## Chlamydomonas reinhardtii CHLRE_03g151000v5, Uncharacterized protein

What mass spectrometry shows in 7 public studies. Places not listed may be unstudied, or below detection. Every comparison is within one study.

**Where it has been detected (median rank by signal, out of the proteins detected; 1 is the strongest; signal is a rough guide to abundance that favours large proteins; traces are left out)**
• cultured cells [no. 2000 of 4500 (6 studies, 1100 to 2500)]

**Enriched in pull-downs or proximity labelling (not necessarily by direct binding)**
• uL5c-HA pull-down vs untagged control, both at 25 °C — anti-HA pull-downs of plastid ribosomes (uL5c-HA) from Chlamydomonas reinhardtii CC-1690 cells vs anti-HA pull-downs from Chlamydomonas reinhardtii CC-1690 cells without HA-tagged protein — quantified only in L5-HA 25C (n=3)
• uL5c-HA pull-down vs untagged control, both after 15 min at 40 °C — anti-HA pull-downs of plastid ribosomes (uL5c-HA) from Chlamydomonas reinhardtii CC-1690 cells vs anti-HA pull-downs from Chlamydomonas reinhardtii CC-1690 cells without HA-tagged protein — quantified only in L5-HA 15 min heat (n=3)
• uL5c-HA pull-down vs untagged control, both after 180 min at 40 °C — anti-HA pull-downs of plastid ribosomes (uL5c-HA) from Chlamydomonas reinhardtii CC-1690 cells vs anti-HA pull-downs from Chlamydomonas reinhardtii CC-1690 cells without HA-tagged protein — quantified only in L5-HA 180 min heat (n=3)